Arabidopsis thaliana FNRL F9L1.8 protein [Q9XI55]

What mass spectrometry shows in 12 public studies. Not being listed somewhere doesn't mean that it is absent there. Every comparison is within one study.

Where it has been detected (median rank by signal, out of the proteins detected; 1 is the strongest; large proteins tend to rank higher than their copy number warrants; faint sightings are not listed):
  leaf | no. 550 of 1800 (6 studies, 240 to 680)
  seed | no. 3100 of 7800 (1 study)

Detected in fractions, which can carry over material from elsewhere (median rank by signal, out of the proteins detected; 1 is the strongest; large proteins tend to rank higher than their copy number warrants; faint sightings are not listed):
  cell suspension culture, soluble fraction | no. 590 of 6000 (1 study)

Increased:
  72 h vs 48 h after imbibition, in seeds of Arabidopsis thaliana Col-0: 4.4x (n=3)

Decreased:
  iron deficiency vs control, in rosette leaves of hydroponically grown Arabidopsis thaliana Col-0 plants: 2x (n=4)
  simultaneous copper and iron deficiency vs control, in rosette leaves of hydroponically grown Arabidopsis thaliana Col-0 plants: 1.8x (n=4)
  Cvi-0 vs Col-0, imbibed seeds, monosomal fraction, in seeds of Arabidopsis thaliana accession Cvi-0 vs seeds of Arabidopsis thaliana accession Col-0: 2.3x (n=3)
  lincomycin vs untreated, in Col-0, in 6-day-old Arabidopsis thaliana Col-0 seedlings: 11x (n=3)
  lincomycin vs untreated, in gun1-102 mutant, in 6-day-old Arabidopsis thaliana gun1-102 mutant seedlings: 5.7x (n=3)

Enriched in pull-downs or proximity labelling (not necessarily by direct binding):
  YFP-RH3 pull-down vs untransformed control, Pst DC3000 (HopZ1a) inoculated, in anti-GFP pull-downs from leaves of adult Arabidopsis thaliana plants inoculated with Pseudomonas syringae pv. tomato DC3000 (HopZ1a): 3.6x (n=3)